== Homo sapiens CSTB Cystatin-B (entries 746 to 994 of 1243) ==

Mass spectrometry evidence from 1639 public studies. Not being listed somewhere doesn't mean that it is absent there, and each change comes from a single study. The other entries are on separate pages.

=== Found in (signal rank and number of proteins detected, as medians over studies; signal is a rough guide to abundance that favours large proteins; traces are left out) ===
  BPH1 cells — no. 880 of 1600 (1 study)
  SeAx cells — no. 1300 of 3500 (1 study)
  cortical plate — no. 1100 of 2600 (1 study)
  LUHMES cells — no. 1500 of 4700 (2 studies, 1500 to 1600)
  nasal mucosa — no. 1100 of 2400 (2 studies, 440 to 1800)
  ECRF24 cells — no. 1300 of 3300 (1 study)
  JJN-3 cells — no. 2100 of 8400 (1 study)
  synovial membrane — no. 1900 of 7000 (1 study)
  C-33 A cells — no. 840 of 1400 (1 study)
  AML blasts — no. 1700 of 5800 (2 studies, 420 to 3100)
  OECM-1 cells — no. 1900 of 6700 (1 study)
  SU.86.86 cells — no. 2100 of 7900 (1 study)
  EGI-1 cells — no. 1800 of 5800 (1 study)
  sensorimotor cortex — no. 1300 of 3200 (1 study)
  iris — no. 1200 of 2800 (1 study)
  BT-20 cells — no. 1800 of 6000 (2 studies, 72 to 3600)
  Ishikawa cells — no. 1700 of 5400 (2 studies, 600 to 2800)
  HFFF-TERT fibroblasts (Homo sapiens with human cytomegalovirus) — no. 1800 of 5800 (1 study)
  MOLT-16 cells — no. 1400 of 3400 (1 study)
  NCI-H1568 cells — no. 2000 of 7200 (1 study)
  valve interstitial cells — no. 2100 of 7600 (1 study)
  bladder cancer cell lines — no. 1700 of 4900 (1 study)
  A549-hACE2 cells — no. 2000 of 6700 (1 study)
  SUIT-2 cells — no. 1100 of 2300 (2 studies, 1100 to 1200)
  spleen — no. 1400 of 3200 (1 study)
  brainstem organoids — no. 1300 of 3000 (1 study)
  NCM460 cells — no. 880 of 1300 (1 study)
  cortical neurons — no. 1100 of 2200 (1 study)
  A549-hACE2 cells (Homo sapiens with Severe acute respiratory syndrome coronavirus 2) — no. 2000 of 6700 (1 study)
  GSC456 glioblastoma stem cells — no. 2100 of 7000 (1 study)
  iPSC-derived endothelial cells — no. 2000 of 6700 (1 study)
  naive pluripotent stem cells — no. 1600 of 4300 (1 study)
  intracellular in epithelial cells (Pseudomonas aeruginosa with Homo sapiens) — no. 1600 of 4200 (1 study)
  SU-DIPGXIII cells — no. 1300 of 2600 (1 study)
  metastatic tumor — no. 1100 of 2100 (1 study)
  iPS cells — no. 1600 of 3800 (4 studies, 220 to 1900)
  metastatic pancreatic ductal adenocarcinoma tumor — no. 2100 of 7000 (1 study)
  PEO1 cells — no. 2000 of 6300 (1 study)
  cervical squamous cell carcinoma cells — no. 2000 of 6300 (1 study)
  pancreatic duct-like organoids — no. 1800 of 5200 (2 studies, 1700 to 1900)
  CD4+ CAR-T cells — no. 1800 of 5100 (1 study)
  glioma stem cells — no. 2300 of 8500 (2 studies, 530 to 4100)
  ALL-SIL cells — no. 1500 of 3300 (1 study)
  cultured breast cell line — no. 2100 of 6900 (1 study)
  peripheral blood leukocytes — no. 1600 of 4100 (1 study)
  SNU-C5 cells (Homo sapiens with Escherichia coli) — no. 2400 of 9100 (1 study)
  KCNR cells — no. 2400 of 8700 (1 study)
  A549 cells (Homo sapiens with Simian adenovirus Y25 with Severe acute respiratory syndrome coronavirus 2) — no. 2100 of 6400 (1 study)
  Mast97 cells — no. 2400 of 8700 (1 study)
  platelets — no. 1500 of 3300 (4 studies, 820 to 2300)
  ARPE-19 cells — no. 2100 of 6600 (2 studies, 260 to 4000)
  HT-1080 cells — no. 1900 of 5000 (5 studies, 290 to 2700)
  MAST109 cells — no. 2500 of 8700 (1 study)
  Hs 766T cells — no. 1300 of 2400 (2 studies, 1200 to 1500)
  KBM-7 cells — no. 2300 of 7500 (1 study)
  mesangial cells — no. 2200 of 6800 (1 study)
  786-O cells — no. 1300 of 2200 (1 study)
  renal proximal tubular epithelial cells (Homo sapiens with BK polyomavirus) — no. 2400 of 7500 (1 study)
  SNU-C5 cells — no. 2500 of 8000 (1 study)
  neural stem cell spheroids — no. 1400 of 2600 (1 study)
  decidua — no. 1200 of 1900 (1 study)
  low-density neutrophils — no. 1600 of 3200 (1 study)
  renal proximal tubular epithelial cells — no. 2400 of 7500 (1 study)
  LN-229 cells — no. 1500 of 2900 (1 study)
  PL45 cells — no. 1400 of 2500 (1 study)
  Hs 578T cells — no. 2200 of 5800 (1 study)
  mammary epithelial and breast cancer cell lines — no. 1900 of 4300 (1 study)
  astrocytes (Homo sapiens with Severe acute respiratory syndrome coronavirus 2) — no. 2100 of 5600 (1 study)
  WI-38 cells — no. 1400 of 2500 (1 study)
  blood platelets — no. 1300 of 1900 (3 studies, 880 to 2000)
  MCF7-TR cells — no. 1600 of 3100 (1 study)
  iPSC-derived neuronal cells — no. 2500 of 7600 (1 study)
  midbrain organoids — no. 1900 of 4400 (2 studies, 540 to 3300)
  RERF-LC-KJ cells — no. 1700 of 3300 (1 study)
  blood — no. 1300 of 2000 (2 studies, 310 to 2300)
  cardiac microtissue — no. 1700 of 3300 (1 study)
  neural stem cells — no. 2700 of 8400 (2 studies, 480 to 4900)
  SF188 cells — no. 1600 of 2800 (1 study)
  KMS-34 cells — no. 2000 of 4700 (1 study)
  MDA-MB-231-LM2 cells — no. 2200 of 5600 (1 study)
  osteoblasts — no. 2500 of 7100 (1 study)
  diffuse intrinsic pontine glioma cells — no. 1500 of 2600 (1 study)
  olfactory neuroepithelial cells — no. 1600 of 2900 (1 study)
  HUVEC-CS cells — no. 2300 of 5900 (1 study)
  Hep3B2.1-7 cells — no. 2400 of 6600 (1 study)
  LN-18 cells — no. 1400 of 2300 (1 study)
  Huh7 cells (Homo sapiens with SARS coronavirus) — no. 2500 of 6500 (1 study)
  MO3.13 cells — no. 1700 of 3200 (1 study)
  SNU-423 cells — no. 2500 of 6600 (1 study)
  kidney tubular epithelial cells — no. 3000 of 9200 (1 study)
  breast cell lines — no. 1500 of 2300 (1 study)
  NCI-H23 cells — no. 2500 of 6100 (2 studies, 880 to 4100)
  endothelial cells — no. 2100 of 4300 (1 study)
  OCI cells — no. 1700 of 2900 (1 study)
  Caki-1 cells — no. 1900 of 3400 (1 study)
  HK-2 cells (Homo sapiens with Severe acute respiratory syndrome coronavirus 2) — no. 2200 of 4300 (1 study)
  myotubes — no. 1600 of 2500 (3 studies, 600 to 3200)
  CD34+ bone marrow cells — no. 2100 of 4100 (1 study)
  HaCaT cells (Homo sapiens with Human alphaherpesvirus 1) — no. 2500 of 5800 (1 study)
  astrocytes (Homo sapiens with Human immunodeficiency virus 1 with Severe acute respiratory syndrome coronavirus 2) — no. 2500 of 5600 (1 study)
  HFFF-TERT fibroblasts (Homo sapiens with Human betaherpesvirus 5) — no. 2800 of 7000 (2 studies, 2800 to 2900)
  CD8+ CAR-T cells — no. 2700 of 6400 (1 study)
  Huh7 cells (Homo sapiens with MERS coronavirus) — no. 2900 of 6900 (1 study)
  low-grade serous ovarian cancer cells — no. 2100 of 3400 (1 study)
  ovarian clear cell carcinoma cells — no. 3000 of 6100 (1 study)
  NCI-H929 cells — no. 3600 of 8500 (1 study)
  glioblastoma stem cells — no. 2300 of 3400 (1 study)
  P12-ICHIKAWA cells — no. 2300 of 3300 (1 study)
  KYSE-270 cells — no. 3600 of 8300 (1 study)
  1BR3-hTERT cells — no. 3400 of 7400 (1 study)
  iPSC-derived neural cells — no. 3600 of 8300 (1 study)
  N/TERT-1 keratinocytes — no. 3300 of 6900 (1 study)
  TEX cells — no. 3300 of 6800 (1 study)
  entorhinal cortex — no. 2800 of 4800 (1 study)
  MelJuSo cells — no. 2900 of 5000 (2 studies, 1700 to 4000)
  H9 embryonic stem cells — no. 2800 of 4600 (1 study)
  KM12L4a cells — no. 3200 of 5600 (1 study)
  LM2 cells — no. 3700 of 7400 (1 study)
  U1 cells (Homo sapiens with Human immunodeficiency virus 1) — no. 3500 of 6400 (1 study)
  giant cell tumor of bone cells — no. 3700 of 7000 (1 study)
  induced hepatocytes — no. 3400 of 5900 (1 study)
  HFF cells infected with parasites (Toxoplasma gondii with Homo sapiens) — no. 2800 of 4000 (1 study)
  HL-60 cells — no. 3200 of 5400 (5 studies, 960 to 3500)
  peripheral blood AML blasts — no. 3300 of 5500 (1 study)
  perirhinal cortex — no. 3200 of 4900 (1 study)
  peripheral blood leukemia cells — no. 3500 of 5600 (3 studies, 1600 to 3500)
  osteosarcoma cells — no. 4000 of 7100 (1 study)
  NALM-6 cells — no. 4400 of 8100 (1 study)
  brain organoids (Homo sapiens with Oropouche virus) — no. 3500 of 5200 (1 study)
  SCaBER cells — no. 3600 of 5400 (1 study)
  A549 cells (Homo sapiens with Human adenovirus C serotype 5) — no. 3800 of 5600 (1 study)
  LP-1 cells — no. 4600 of 8100 (1 study)
  OPM-2 cells — no. 4700 of 8100 (1 study)
  fibroblasts (Homo sapiens with Human betaherpesvirus 5) — no. 4400 of 6900 (1 study)
  D283 Med cells — no. 5500 of 9600 (1 study)
  embryoid bodies — no. 4900 of 7200 (1 study)
  RC-K8 cells — no. 5400 of 7800 (1 study)

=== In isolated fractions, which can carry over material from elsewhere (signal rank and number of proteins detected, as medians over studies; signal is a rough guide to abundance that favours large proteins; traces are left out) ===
  monocyte-derived macrophages, culture medium — no. 4 of 930 (1 study)
  IMR-90 cells, soluble fraction — no. 110 of 7100 (1 study)
  MCF7 cells, cytosol — no. 47 of 810 (1 study)
  MHCC97L cells, culture medium — no. 58 of 1100 (1 study)
  LS1034 cells, culture medium — no. 140 of 5700 (1 study)
  salivary pellicle, pellicle — no. 44 of 450 (1 study)
  SW480 cells, culture medium — no. 150 of 3700 (2 studies, 82 to 220)
  amniotic fluid, depleted of abundant proteins (Homo sapiens with Human cytomegalovirus) — no. 80 of 960 (1 study)
  nasal epithelial cells, mucus — no. 170 of 4000 (1 study)
  engineered vascular tissue, soluble extract — no. 240 of 8100 (1 study)
  bronchial epithelial cells, mucus — no. 170 of 4000 (1 study)
  MCF-7 cells, culture medium — no. 69 of 580 (1 study)
  foreskin fibroblasts, cytoplasm — no. 220 of 5900 (1 study)
  saliva, extracellular vesicles — no. 76 of 660 (3 studies, 24 to 120)
  T128 cells, cell surface — no. 160 of 2800 (1 study)
  HUVEC, extracellular vesicles (Homo sapiens with Zika virus) — no. 80 of 660 (1 study)
  MDS-L cells, nucleus — no. 170 of 2400 (1 study)
  HT-29 cells, culture medium — no. 160 of 2200 (1 study)
  THP-1 macrophages, culture medium — no. 100 of 820 (2 studies, 92 to 110)
  U937 cells, culture medium — no. 170 of 2100 (1 study)
  Jurkat cells, extracellular vesicles — no. 260 of 4600 (1 study)
  liver, S9 fraction — no. 110 of 850 (1 study)
  myotubes, culture medium — no. 200 of 2500 (1 study)
  adipocytes, culture medium — no. 170 of 1600 (1 study)
  salivary pellicle, 3-min pellicle — no. 82 of 350 (1 study)
  HS-5 cells, culture medium — no. 190 of 1900 (1 study)
  H3255 cells, culture medium — no. 130 of 840 (1 study)
  substantia nigra, neuromelanin granules — no. 190 of 1800 (1 study)
  vascular smooth muscle cells, extracellular vesicles — no. 280 of 3900 (1 study)
  seminal plasma, extracellular vesicles — no. 210 of 2200 (1 study)
  colorectal cancer organoids, culture medium — no. 280 of 3700 (1 study)
  LoVo cells, culture medium — no. 210 of 2100 (1 study)
  MDA-MB-231 cells, cytosol — no. 300 of 4200 (1 study)
  glioblastoma cells, culture medium — no. 230 of 2300 (2 studies, 170 to 280)
  urine, extracellular vesicles — no. 190 of 1600 (4 studies, 31 to 660)
  16HBE14o- cells, microvesicles (Homo sapiens with Mycobacteroides abscessus) — no. 320 of 4500 (1 study)
  induced pluripotent stem cells, culture medium — no. 190 of 1600 (1 study)
  HepaRG cells, culture medium — no. 120 of 640 (1 study)
  MCF10A cells, extracellular vesicles — no. 180 of 1300 (2 studies)
  COLO 205 cells, culture medium — no. 230 of 2200 (1 study)
  bone marrow mesenchymal stromal cells, culture medium — no. 230 of 1900 (1 study)
  amniotic fluid, extracellular vesicles — no. 310 of 3400 (3 studies, 61 to 310)
  WI-26 fibroblasts, culture medium — no. 240 of 2000 (1 study)
  16HBE14o- cells, microvesicles — no. 340 of 3800 (1 study)
  MIA PaCa-2 cells, soluble fraction — no. 250 of 2000 (1 study)
  circulating angiogenic cells, culture medium — no. 190 of 1100 (1 study)
  frontal cortex, aggregate-depleted supernatant — no. 230 of 1500 (1 study)
  HPDE cells, culture medium — no. 260 of 2000 (1 study)
  bone marrow mesenchymal stem cells, culture medium — no. 180 of 870 (1 study)
  MIA PaCa-2 cells, culture medium — no. 310 of 2600 (2 studies, 190 to 420)
  lung, soluble fraction — no. 290 of 2300 (1 study)
  retina, lysis buffer extract — no. 410 of 4400 (1 study)
  HaCaT cells, culture medium — no. 200 of 980 (2 studies, 140 to 250)
  stem cells from human exfoliated deciduous teeth, culture medium — no. 290 of 2100 (1 study)
  RPMI 8226 cells, cell surface — no. 270 of 1700 (1 study)
  HEK293F cells, cytosol — no. 350 of 2900 (1 study)
  PANC-1 cells, culture medium — no. 310 of 2200 (2 studies, 250 to 370)
  dental pulp stem cells, culture medium — no. 320 of 2300 (1 study)
  mesenchymal stem cells, culture medium — no. 210 of 950 (1 study)
  iPSC-derived motor neurons, synaptosomes — no. 400 of 3300 (1 study)
  mesenchymal stromal cells, extracellular vesicles — no. 330 of 2200 (1 study)
  pancreatic ductal adenocarcinoma cells, secretome — no. 400 of 3100 (1 study)
  brain microvascular endothelial cells, culture medium — no. 300 of 1700 (1 study)
  neutrophils, cytosol — no. 290 of 1500 (1 study)
  spinal microtissues, culture medium — no. 210 of 830 (1 study)
  SiHa cells, cytoplasm — no. 340 of 2200 (1 study)
  16HBE14o- cells, extracellular vesicles — no. 220 of 830 (1 study)
  HepG2 cells, culture medium — no. 250 of 1100 (1 study)
  fibroblasts, culture medium — no. 280 of 1300 (1 study)
  tumoroids, culture medium — no. 210 of 760 (1 study)
  HCC4011 cells, culture medium — no. 220 of 850 (1 study)
  HCT116 cells, culture medium — no. 380 of 2400 (2 studies, 250 to 500)
  HT-29 cells, extracellular vesicles — no. 380 of 2300 (1 study)
  frontal cortex, high-speed pellet — no. 280 of 1100 (1 study)
  aorta, heparin cation exchange peak — no. 370 of 1900 (1 study)
  Caco-2 cells, culture medium — no. 390 of 2100 (2 studies, 380 to 400)
  THP-1 cells, culture medium — no. 380 of 2000 (1 study)
  MDA-MB-231 cells, extracellular vesicles — no. 390 of 2100 (2 studies, 250 to 540)
  blood plasma, depleted of abundant proteins — no. 320 of 1300 (2 studies, 250 to 380)
  KG-1a cells, SMA-resistant membranes — no. 450 of 2700 (1 study)
  hippocampus, lysis buffer extract — no. 580 of 4300 (1 study)
  HCT116 cells, cytoplasm — no. 480 of 3000 (2 studies, 260 to 710)
  engineered vascular tissue, ECM-enriched extract (guanidine) — no. 790 of 7800 (1 study)
  white matter, extracellular vesicles — no. 530 of 3500 (1 study)
  apoptotic bodies, extracellular vesicles — no. 430 of 2200 (1 study)
  AsPC-1 cells, culture medium — no. 330 of 1300 (1 study)
  MDA-MB-468 cells, culture medium — no. 450 of 2400 (1 study)
  keratinocytes, culture medium — no. 340 of 1400 (2 studies, 250 to 440)
  C-33 A cells, cytoplasm — no. 440 of 2300 (1 study)
  virions (Human betaherpesvirus 5 with Homo sapiens) — no. 500 of 2800 (1 study)
  skin, cellular extract — no. 360 of 1500 (1 study)
  bronchoalveolar lavage fluid, depleted of abundant proteins — no. 330 of 1200 (2 studies, 180 to 490)
  aorta, whole extract — no. 340 of 1200 (1 study)
  frontal cortex, sarkosyl-insoluble fraction — no. 450 of 2100 (1 study)
  pancreatic stellate cells, culture medium — no. 450 of 2100 (1 study)
  trophectoderm stem cells, extracellular vesicles — no. 460 of 2300 (1 study)
  SK-OV-3 cells, extracellular vesicles — no. 330 of 1200 (1 study)
  pancreatic cancer cell lines, culture medium — no. 540 of 2900 (2 studies, 290 to 790)
  3D bone model, culture medium — no. 490 of 2300 (1 study)
  kidney organoids, extracellular matrix — no. 630 of 3500 (1 study)
  HNSCC cell lines, culture medium — no. 590 of 3000 (1 study)
  HEK293F cells, cytoplasm — no. 820 of 5700 (1 study)
  spinal cord, synaptoneurosomes — no. 810 of 5500 (1 study)
  DOK cells, migrasomes — no. 530 of 2300 (1 study)
  NCI-H358 tumoroids, extracellular matrix extract — no. 560 of 2500 (1 study)
  kidney organoids, cellular fraction — no. 710 of 4100 (1 study)
  RL95-2 cells, extracellular vesicles — no. 420 of 1400 (1 study)
  PC-3 cells, extracellular vesicles — no. 690 of 3600 (1 study)
  HEK293 cells, cytosol — no. 690 of 3500 (1 study)
  liver, RIPA-soluble fraction — no. 560 of 2200 (1 study)
  MDA-MB-231 cells, culture medium — no. 580 of 2300 (2 studies, 420 to 740)
  HBEC34-KT cells, culture medium — no. 850 of 5000 (1 study)